# Danio rerio si:dkey-29p10.4 Si:dkey-29p10.4

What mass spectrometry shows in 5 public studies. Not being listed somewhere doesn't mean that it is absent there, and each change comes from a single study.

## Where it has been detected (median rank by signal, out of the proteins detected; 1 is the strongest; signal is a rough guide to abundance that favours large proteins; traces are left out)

liver — #2700 of 5200 (1 study)
larva — #3000 of 6000 (1 study)
PAC2 cells — #3200 of 6400 (1 study)
embryo — #3700 of 7700 (1 study)
larval trunk — #4400 of 6800 (1 study)